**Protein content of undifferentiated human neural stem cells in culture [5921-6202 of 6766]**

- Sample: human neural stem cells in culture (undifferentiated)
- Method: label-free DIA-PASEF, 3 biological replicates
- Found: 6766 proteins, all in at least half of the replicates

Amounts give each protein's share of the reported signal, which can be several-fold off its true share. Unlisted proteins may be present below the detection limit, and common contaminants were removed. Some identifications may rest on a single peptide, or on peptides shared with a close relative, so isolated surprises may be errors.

Gene	Description	Amount (ppm)
TRAPPC2/TRAPPC2B	Trafficking protein particle complex subunit 2	8.5
TIMM29	Mitochondrial import inner membrane translocase subunit Tim29	8.5
NUDT14	Uridine diphosphate glucose pyrophosphatase NUDT14	8.5
PMS2	Mismatch repair endonuclease PMS2	8.5
PLPP1	Phospholipid phosphatase 1	8.5
GPRIN1	G protein-regulated inducer of neurite outgrowth 1	8.4
HERC2	E3 ubiquitin-protein ligase HERC2	8.4
SLC12A9	Solute carrier family 12 member 9	8.4
DCAF10	DDB1- and CUL4-associated factor 10	8.4
HMOX1	Heme oxygenase 1	8.4
PSMG3	Proteasome assembly chaperone 3	8.4
SCAI	Protein SCAI	8.4
NAA16	N-alpha-acetyltransferase 16, NatA auxiliary subunit	8.4
CEND1	Cell cycle exit and neuronal differentiation protein 1	8.4
PROX1	Prospero homeobox protein 1	8.4
KCTD12	BTB/POZ domain-containing protein KCTD12	8.4
VPS50	Syndetin	8.4
FER	Tyrosine-protein kinase Fer	8.3
DHX32	Putative pre-mRNA-splicing factor ATP-dependent RNA helicase DHX32	8.3
NIPA1	Magnesium transporter NIPA1	8.3
ROGDI	Protein rogdi homolog	8.3
GRIA4	Glutamate receptor 4	8.3
CDH10	Cadherin-10	8.3
GOLGA1	Golgin subfamily A member 1	8.3
HMGXB4	HMG domain-containing protein 4	8.2
CCNL1	Cyclin-L1	8.2
KIF21B	Kinesin-like protein KIF21B	8.2
PM20D2	Xaa-Arg dipeptidase	8.2
FGD1	FYVE, RhoGEF and PH domain-containing protein 1	8.2
TMEM132B	Transmembrane protein 132B	8.2
TET3	Methylcytosine dioxygenase TET3	8.2
TMEM222	Transmembrane protein 222	8.2
PLSCR1	Phospholipid scramblase 1	8.2
APC	Adenomatous polyposis coli protein	8.2
PSMC3IP	Homologous-pairing protein 2 homolog	8.2
GUCY1B1	Guanylate cyclase soluble subunit beta-1	8.2
TTI2	TELO2-interacting protein 2	8.2
NDUFA7	NADH dehydrogenase [ubiquinone] 1 alpha subcomplex subunit 7	8.2
TMEM68	DGAT1/2-independent enzyme synthesizing storage lipids	8.2
DUS2	tRNA-dihydrouridine(20) synthase [NAD(P)+]-like	8.2
WFIKKN1	WAP, Kazal, immunoglobulin, Kunitz and NTR domain-containing protein 1	8.2
TGOLN2	Trans-Golgi network integral membrane protein 2	8.1
N4BP2	NEDD4-binding protein 2	8.1
OSCP1	Protein OSCP1	8.1
UQCR11	Cytochrome b-c1 complex subunit 10	8.1
MTARC2	Mitochondrial amidoxime reducing component 2	8.1
NUCKS1	Nuclear ubiquitous casein and cyclin-dependent kinase substrate 1	8.1
EVA1A	Protein eva-1 homolog A	8.1
LSM1	U6 snRNA-associated Sm-like protein LSm1	8.1
CHAC2	Glutathione-specific gamma-glutamylcyclotransferase 2	8.1
ABRAXAS1	BRCA1-A complex subunit Abraxas 1	8.1
FBXW9	F-box/WD repeat-containing protein 9	8.1
GABRB3	Gamma-aminobutyric acid receptor subunit beta-3	8.1
OCIAD2	OCIA domain-containing protein 2	8.1
SMARCA2	SWI/SNF-related matrix-associated actin-dependent regulator of chromatin subfamily A member 2	8.1
BAG4	BAG family molecular chaperone regulator 4	8.1
BEND5	BEN domain-containing protein 5	8.1
PREX2	Phosphatidylinositol 3,4,5-trisphosphate-dependent Rac exchanger 2 protein	8.1
PKNOX2	Homeobox protein PKNOX2	8.1
CDC20	Cell division cycle protein 20 homolog	8.1
GMEB1	Glucocorticoid modulatory element-binding protein 1	8.1
MRTFB	Myocardin-related transcription factor B	8.1
CNNM4	Metal transporter CNNM4	8.1
ELP5	Elongator complex protein 5	8
APTX	Aprataxin	8
CEP78	Centrosomal protein of 78 kDa	8
MICU1	Calcium uptake protein 1, mitochondrial	8
ST7	Suppressor of tumorigenicity 7 protein	8
DMD	Dystrophin	8
GRIA1	Glutamate receptor 1	8
GRN	Progranulin	8
DSG2	Desmoglein-2	8
OTUD7B	OTU domain-containing protein 7B	8
CDC25C	M-phase inducer phosphatase 3	8
OXR1	Oxidation resistance protein 1	8
BRMS1	Breast cancer metastasis-suppressor 1	8
METTL5	rRNA N(6)-adenosine-methyltransferase METTL5	8
RPS6KA2	Ribosomal protein S6 kinase alpha-2	8
DIPK1B	Divergent protein kinase domain 1B	7.9
PHKA2	Phosphorylase b kinase regulatory subunit alpha, liver isoform	7.9
CDCA2	Cell division cycle-associated protein 2	7.9
POLR1H	DNA-directed RNA polymerase I subunit RPA12	7.9
RAD1	Cell cycle checkpoint protein RAD1	7.9
LRRC42	Leucine-rich repeat-containing protein 42	7.9
TCTN3	Tectonic-3	7.9
BANP	Protein BANP	7.9
KIF18B	Kinesin-like protein KIF18B	7.9
WDR59	GATOR2 complex protein WDR59	7.9
REM2	GTP-binding protein REM 2	7.9
NAT14	Probable N-acetyltransferase 14	7.9
FMN2	Formin-2	7.9
PCDH19	Protocadherin-19	7.9
SLC35A1	CMP-sialic acid transporter	7.8
TMEM41A	Transmembrane protein 41A	7.8
TERF1	Telomeric repeat-binding factor 1	7.8
CASP7	Caspase-7	7.8
FLCN	Folliculin	7.8
BLOC1S3	Biogenesis of lysosome-related organelles complex 1 subunit 3	7.8
GULP1	PTB domain-containing engulfment adapter protein 1	7.8
ZDHHC4	Palmitoyltransferase ZDHHC4	7.8
GATAD1	GATA zinc finger domain-containing protein 1	7.8
DGCR2	Integral membrane protein DGCR2/IDD	7.8
INTS8	Integrator complex subunit 8	7.8
ACAP3	Arf-GAP with coiled-coil, ANK repeat and PH domain-containing protein 3	7.8
SCAP	Sterol regulatory element-binding protein cleavage-activating protein	7.8
PRORP	Mitochondrial ribonuclease P catalytic subunit	7.8
BTBD2	BTB/POZ domain-containing protein 2	7.8
ITPR2	Inositol 1,4,5-trisphosphate-gated calcium channel ITPR2	7.7
GOLT1B	Vesicle transport protein GOT1B	7.7
ANKRD28	Serine/threonine-protein phosphatase 6 regulatory ankyrin repeat subunit A	7.7
ATP8A1	Phospholipid-transporting ATPase IA	7.7
PIGM	GPI alpha-1,4-mannosyltransferase I, catalytic subunit	7.7
CFAP410	Cilia- and flagella-associated protein 410	7.7
TSR3	18S rRNA aminocarboxypropyltransferase	7.7
PGBD5	PiggyBac transposable element-derived protein 5	7.7
TMEM14C	Transmembrane protein 14C	7.7
UBR1	E3 ubiquitin-protein ligase UBR1	7.6
TTC7B	Tetratricopeptide repeat protein 7B	7.6
RNF170	E3 ubiquitin-protein ligase RNF170	7.6
ZFYVE27	Protrudin	7.6
RAB32	Ras-related protein Rab-32	7.6
STARD3	StAR-related lipid transfer protein 3	7.6
PTCH1	Protein patched homolog 1	7.6
PEX6	Peroxisomal ATPase PEX6	7.6
SMG9	Nonsense-mediated mRNA decay factor SMG9	7.6
AKT2	RAC-beta serine/threonine-protein kinase	7.6
KATNBL1	KATNB1-like protein 1	7.6
EVI5L	EVI5-like protein	7.6
GPR107	Protein GPR107	7.6
MIDEAS	Mitotic deacetylase-associated SANT domain protein	7.6
TMUB2	Transmembrane and ubiquitin-like domain-containing protein 2	7.5
CAMK1	Calcium/calmodulin-dependent protein kinase type 1	7.5
TJAP1	Tight junction-associated protein 1	7.5
SPIN2A/SPIN2B	Spindlin-2A	7.5
KIF26B	Kinesin-like protein KIF26B	7.5
KLHDC4	Kelch domain-containing protein 4	7.5
SERF2	Small EDRK-rich factor 2	7.5
TOR2A	Torsin-2A	7.5
WDR35	WD repeat-containing protein 35	7.5
VSTM2L	V-set and transmembrane domain-containing protein 2-like protein	7.5
PJA1	E3 ubiquitin-protein ligase Praja-1	7.5
GJC1	Gap junction gamma-1 protein	7.5
HACE1	E3 ubiquitin-protein ligase HACE1	7.5
SH3RF1	E3 ubiquitin-protein ligase SH3RF1	7.5
SDC1	Syndecan-1	7.5
RASA2	Ras GTPase-activating protein 2	7.5
TAF1	Transcription initiation factor TFIID subunit 1	7.5
UBE2J2	Ubiquitin-conjugating enzyme E2 J2	7.5
ADAMTS12	A disintegrin and metalloproteinase with thrombospondin motifs 12	7.5
ZBTB16	Zinc finger and BTB domain-containing protein 16	7.5
GNAZ	Guanine nucleotide-binding protein G(z) subunit alpha	7.5
SEC11C	Signal peptidase complex catalytic subunit SEC11C	7.5
COQ3	Ubiquinone biosynthesis O-methyltransferase, mitochondrial	7.5
GPSM2	G-protein-signaling modulator 2	7.5
TOR3A	Torsin-3A	7.5
WRN	Bifunctional 3'-5' exonuclease/ATP-dependent helicase WRN	7.4
MBD1	Methyl-CpG-binding domain protein 1	7.4
APLP1	Amyloid beta precursor like protein 1	7.4
CXXC4	CXXC-type zinc finger protein 4	7.4
ENPP4	Bis(5'-adenosyl)-triphosphatase ENPP4	7.4
AKR1C2	Aldo-keto reductase family 1 member C2	7.4
TAF5L	TAF5-like RNA polymerase II p300/CBP-associated factor-associated factor 65 kDa subunit 5L	7.4
HEATR5A	HEAT repeat-containing protein 5A	7.4
MASTL	Serine/threonine-protein kinase greatwall	7.4
TMTC2	Protein O-mannosyl-transferase TMTC2	7.4
COP1	E3 ubiquitin-protein ligase COP1	7.4
FLVCR1	Choline/ethanolamine transporter FLVCR1	7.4
MAN2B2	Epididymis-specific alpha-mannosidase	7.4
ANGEL2	Protein angel homolog 2	7.4
TINF2	TERF1-interacting nuclear factor 2	7.4
PCDH17	Protocadherin-17	7.4
CASP2	Caspase-2	7.3
CABIN1	Calcineurin-binding protein cabin-1	7.3
ALKBH4	Alpha-ketoglutarate-dependent dioxygenase alkB homolog 4	7.3
POLE2	DNA polymerase epsilon subunit 2	7.3
BICD1	Protein bicaudal D homolog 1	7.3
KLHL25	Kelch-like protein 25	7.3
NEK4	Serine/threonine-protein kinase Nek4	7.3
EGFR	Epidermal growth factor receptor	7.3
AKTIP	AKT-interacting protein	7.3
ABL1	Tyrosine-protein kinase ABL1	7.3
FAM168A	Protein FAM168A	7.3
SLC39A1	Zinc transporter ZIP1	7.3
NOPCHAP1	NOP protein chaperone 1	7.3
XPA	DNA repair protein complementing XP-A cells	7.3
SORCS1	VPS10 domain-containing receptor SorCS1	7.3
PIGO	GPI ethanolamine phosphate transferase 3, catalytic subunit	7.3
SCOC	Short coiled-coil protein	7.2
GEMIN2	Gem-associated protein 2	7.2
SECISBP2	Selenocysteine insertion sequence-binding protein 2	7.2
SIL1	Nucleotide exchange factor SIL1	7.2
PPP1R17	Protein phosphatase 1 regulatory subunit 17	7.2
CAMKMT	Calmodulin-lysine N-methyltransferase	7.2
PEX16	Peroxisomal membrane protein PEX16	7.2
CDAN1	Codanin-1	7.2
TXNDC16	Thioredoxin domain-containing protein 16	7.2
CENPI	Centromere protein I	7.2
SRCIN1	SRC kinase signaling inhibitor 1	7.1
ZFAND1	AN1-type zinc finger protein 1	7.1
SNUPN	Snurportin-1	7.1
SLC23A2	Solute carrier family 23 member 2	7.1
CYB5R4	Cytochrome b5 reductase 4	7.1
INPP5A	Inositol polyphosphate-5-phosphatase A	7.1
C2CD2	C2 domain-containing protein 2	7.1
MRPL32	Large ribosomal subunit protein bL32m	7.1
ANKRD11	Ankyrin repeat domain-containing protein 11	7.1
AFF4	AF4/FMR2 family member 4	7.1
LIN9	Protein lin-9 homolog	7.1
ZZEF1	Zinc finger ZZ-type and EF-hand domain-containing protein 1	7.1
HS6ST2	Heparan-sulfate 6-O-sulfotransferase 2	7
TPPP	Tubulin polymerization-promoting protein	7
HEMK2	Methyltransferase HEMK2	7
MOB3A	MOB kinase activator 3A	7
THAP12	52 kDa repressor of the inhibitor of the protein kinase	7
ZFYVE26	Zinc finger FYVE domain-containing protein 26	7
IFT172	Intraflagellar transport protein 172 homolog	7
ATP6V1G2	V-type proton ATPase subunit G 2	7
KXD1	KxDL motif-containing protein 1	7
GTF2H3	General transcription factor IIH subunit 3	7
IGDCC4	Immunoglobulin superfamily DCC subclass member 4	7
FOSL1	Fos-related antigen 1	7
NOM1	Nucleolar MIF4G domain-containing protein 1	7
USP33	Ubiquitin carboxyl-terminal hydrolase 33	7
SNX14	Sorting nexin-14	7
EBAG9	Receptor-binding cancer antigen expressed on SiSo cells	7
WDR20	WD repeat-containing protein 20	6.9
TCP11L1	T-complex protein 11-like protein 1	6.9
PPP1R9A	Neurabin-1	6.9
INO80	Chromatin-remodeling ATPase INO80	6.9
FBXO3	F-box only protein 3	6.9
COQ6	Ubiquinone biosynthesis monooxygenase COQ6, mitochondrial	6.9
RAB11A	Ras-related protein Rab-11A	6.9
PCDH1	Protocadherin-1	6.9
BMERB1	bMERB domain-containing protein 1	6.9
CNEP1R1	Nuclear envelope phosphatase-regulatory subunit 1	6.9
MRM2	rRNA methyltransferase 2, mitochondrial	6.9
KPTN	KICSTOR complex protein kaptin	6.9
CCNT2	Cyclin-T2	6.9
RAB3B	Ras-related protein Rab-3B	6.9
ENC1	Ectoderm-neural cortex protein 1	6.9
UPRT	Uracil phosphoribosyltransferase homolog	6.9
ARHGAP33	Rho GTPase-activating protein 33	6.8
SMYD2	N-lysine methyltransferase SMYD2	6.8
ARNT2	Aryl hydrocarbon receptor nuclear translocator 2	6.8
FAM117B	Protein FAM117B	6.8
NEK3	Serine/threonine-protein kinase Nek3	6.8
PPP2R3A	Serine/threonine-protein phosphatase 2A regulatory subunit B'' subunit alpha	6.8
ARHGEF26	Rho guanine nucleotide exchange factor 26	6.8
ADGRA3	Adhesion G protein-coupled receptor A3	6.8
MOV10	Helicase MOV-10	6.8
DMWD	Dystrophia myotonica WD repeat-containing protein	6.8
SOX21	Transcription factor SOX-21	6.8
GEMIN8	Gem-associated protein 8	6.8
RUFY2	RUN and FYVE domain-containing protein 2	6.8
MED26	Mediator of RNA polymerase II transcription subunit 26	6.8
SMAD3	Mothers against decapentaplegic homolog 3	6.8
EPHB1	Ephrin type-B receptor 1	6.8
DENND4B	DENN domain-containing protein 4B	6.8
JUN	Transcription factor Jun	6.8
VPS9D1	VPS9 domain-containing protein 1	6.7
REPIN1	DNA-binding protein REPIN1	6.7
KANK1	KN motif and ankyrin repeat domain-containing protein 1	6.7
SRXN1	Sulfiredoxin-1	6.7
PEX13	Peroxisomal membrane protein PEX13	6.7
ISLR2	Immunoglobulin superfamily containing leucine-rich repeat protein 2	6.7
SLC7A6OS	Probable RNA polymerase II nuclear localization protein SLC7A6OS	6.7
METTL2B	tRNA N(3)-cytidine methyltransferase METTL2B	6.7
TECPR1	Tectonin beta-propeller repeat-containing protein 1	6.6
GRIA2	Glutamate receptor 2	6.6
SUPT3H	Transcription initiation protein SPT3 homolog	6.6
ZDHHC6	Palmitoyltransferase ZDHHC6	6.6
EFHD1	EF-hand domain-containing protein D1	6.6
MSL1	Male-specific lethal 1 homolog	6.6
ABCB11	Bile salt export pump	6.6
SOX11	Transcription factor SOX-11	6.6
SP4	Transcription factor Sp4	6.6
ZNF451	E3 SUMO-protein ligase ZNF451	6.6
C19orf47	Uncharacterized protein C19orf47	6.6
CPNE4	Copine-4	6.5
TSPYL1	Testis-specific Y-encoded-like protein 1	6.5
ARL4C	ADP-ribosylation factor-like protein 4C	6.5
KHDC4	KH homology domain-containing protein 4	6.5